# LOC_Os11g11490 (Os11g0222000 protein), Oryza sativa

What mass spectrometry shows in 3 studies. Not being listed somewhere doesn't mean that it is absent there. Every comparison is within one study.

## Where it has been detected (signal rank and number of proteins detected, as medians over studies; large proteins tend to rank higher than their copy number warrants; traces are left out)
• leaf (Oryza sativa with Magnaporthe oryzae)  rank 1200 of 2300 (1 study)
• leaf  rank 3100 of 4600 (2 studies, 2000 to 4300)

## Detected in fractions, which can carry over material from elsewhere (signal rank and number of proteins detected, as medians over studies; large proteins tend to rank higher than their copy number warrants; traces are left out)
• shoot, extracellular vesicles  rank 990 of 3900 (1 study)